Eif3j Eukaryotic translation initiation factor 3 subunit J, Rattus norvegicus

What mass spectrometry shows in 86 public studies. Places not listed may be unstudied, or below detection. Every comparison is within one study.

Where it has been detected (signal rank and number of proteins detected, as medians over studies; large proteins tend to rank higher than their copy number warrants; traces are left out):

heart primordium [no. 430 of 7200 (1 study)]
primitive heart tube [no. 470 of 7100 (1 study)]
INS-1 cells [no. 550 of 5000 (1 study)]
INS-1 832/13 cells [no. 470 of 3200 (1 study)]
submandibular gland [no. 630 of 4700 (1 study)]
left ventricle [no. 760 of 5400 (1 study)]
heart ventricle [no. 510 of 2100 (1 study)]
muscle [no. 430 of 1400 (1 study)]
left atrium [no. 870 of 5600 (1 study)]
right atrium [no. 890 of 5700 (1 study)]
cultured neuronal cells [no. 950 of 6300 (1 study)]
RCS cells [no. 720 of 3400 (1 study)]
PC12 cells [no. 750 of 3600 (3 studies, 540 to 960)]
skeletal muscle [no. 630 of 2600 (2 studies, 480 to 780)]
right ventricle [no. 700 of 3200 (2 studies, 500 to 900)]
cardiomyocytes [no. 810 of 3500 (4 studies, 690 to 1100)]
heart [no. 790 of 3100 (12 studies, middle half 710 to 980)]
heart left ventricle [no. 830 of 3300 (4 studies, 640 to 1300)]
cardiac fibroblasts [no. 780 of 2800 (1 study)]
spleen [no. 780 of 2600 (1 study)]
bone marrow mesenchymal stromal cells [no. 1300 of 7300 (1 study)]
trigeminal ganglion [no. 1200 of 4800 (1 study)]
lung [no. 1200 of 5100 (3 studies, 990 to 3400)]
INS-1E cells [no. 1400 of 6300 (2 studies, 740 to 2100)]
cerebellar white matter [no. 1200 of 4900 (1 study)]
cortical neurons [no. 1200 of 4700 (1 study)]
astrocytes [no. 1100 of 3700 (1 study)]
neurointermediate lobe of pituitary [no. 1600 of 7400 (2 studies, 1400 to 1800)]
spinal cord [no. 1500 of 5500 (4 studies, 920 to 2900)]
oligodendrocyte precursor cells [no. 1200 of 3400 (1 study)]
cerebral cortex [no. 1300 of 3900 (1 study)]
primary hepatocytes [no. 970 of 2200 (1 study)]
lateral septum [no. 1300 of 3800 (1 study)]
visual cortex [no. 920 of 1900 (1 study)]
cerebellum molecular layer [no. 1500 of 5100 (1 study)]
liver [no. 1200 of 3300 (12 studies, middle half 1200 to 1500)]
ovary [no. 1100 of 2400 (1 study)]
atrial cardiomyocytes [no. 1500 of 4400 (1 study)]
R28 cells [no. 1500 of 4200 (1 study)]
testis [no. 1200 of 3000 (4 studies, 1100 to 1600)]
hippocampus [no. 1500 of 4400 (9 studies, middle half 1400 to 1800)]
kidney [no. 1300 of 2900 (5 studies, 1100 to 1500)]
brain [no. 1400 of 3200 (7 studies, 1200 to 2300)]
thymus [no. 1700 of 3800 (1 study)]
nucleus accumbens [no. 2100 of 5900 (2 studies, 1900 to 2400)]
neocortex [no. 1600 of 3300 (1 study)]
medial amygdala [no. 1900 of 4500 (1 study)]
glomerulus [no. 2200 of 6200 (1 study)]
kidney tubules [no. 2200 of 5900 (1 study)]
medial prefrontal cortex [no. 2000 of 4500 (1 study)]
spermatocytes [no. 2200 of 4300 (1 study)]
NR8383 cells [no. 2700 of 6000 (1 study)]
spermatids [no. 2300 of 4200 (1 study)]
frontal cortex [no. 2700 of 5800 (2 studies, 2100 to 3300)]
Sertoli cells [no. 2700 of 4400 (1 study)]

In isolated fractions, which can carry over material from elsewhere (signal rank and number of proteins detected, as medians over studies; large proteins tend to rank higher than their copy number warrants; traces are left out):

INS-1E cells, cytoplasm [no. 1000 of 6800 (1 study)]
INS-1E cells, membranes [no. 1300 of 9300 (1 study)]
cultured neuronal cells, culture medium [no. 850 of 2900 (1 study)]

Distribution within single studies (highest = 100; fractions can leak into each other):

skeletal muscle 100, heart 53, liver 47, spleen 44, down to kidney 26
skeletal muscle 100, lung 55, kidney 50, testis 43
fractions of INS-1E cells: cytoplasm 100, membranes 52, whole 32, nucleus 8

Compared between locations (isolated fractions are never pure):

femoral bone tissue of rats; defect callus with scaffold vs contralateral bone, diabetic rats, 21 days: 1.4x higher (n=4)
Rattus norvegicus INS-1E cells; cytoplasm vs total lysate: 2.2x higher (n=3)
Rattus norvegicus INS-1E cells; nucleus vs total lysate: 4x lower (n=3)
Rattus norvegicus; skeletal muscle vs liver, both fresh frozen: 2.7x higher (n=4)
Rattus norvegicus; skeletal muscle vs heart: 2.3x higher (n=8, technical repeats)
Rattus norvegicus; leg muscle vs kidney: 2.2x higher (n=4)

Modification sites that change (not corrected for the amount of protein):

S12 phosphorylation (A0JPM9): rat cardiac cells in an in vitro model of myocardial hypertrophy and fibrosis; myocardial hypertrophy and fibrosis model vs control: 2.6x lower (n=3)